Mouse kidney metabolites 24 h after cecal ligation and puncture versus sham surgery (positive-ion LC-MS)

Cecal ligation and puncture (CLP) lets gut bacteria leak into the abdomen and is a standard mouse model of polymicrobial sepsis. Sham mice had the same surgery without ligation or puncture. Both groups received fluids, imipenem/cilastatin and water by gavage, and kidneys were collected 24 hours later after PBS perfusion.

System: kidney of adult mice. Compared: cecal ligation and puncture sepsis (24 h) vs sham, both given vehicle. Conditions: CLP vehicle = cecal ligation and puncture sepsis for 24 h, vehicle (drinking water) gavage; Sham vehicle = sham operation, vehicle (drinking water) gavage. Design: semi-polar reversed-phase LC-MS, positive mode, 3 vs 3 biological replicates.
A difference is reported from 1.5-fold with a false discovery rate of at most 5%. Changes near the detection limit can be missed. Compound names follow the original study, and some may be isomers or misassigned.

Of 109 compounds tested, 2 were higher and 1 lower in “CLP vehicle” than in “Sham vehicle”.

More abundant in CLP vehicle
Molecule	Fold change	Consistent replicates	q
Nicotinic acid	8.1-fold	3/3	0.03
Tyrosylalanine	2.7-fold	3/3	0.05

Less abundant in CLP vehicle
Name	Fold change	Consistent replicates	q
Adenine	2.2-fold	3/3	0.05

Three metabolites pass the strict test at this early point, with three mice per group. Nicotinic acid, an NAD+ precursor, rises about eightfold in the septic kidney, and adenine falls.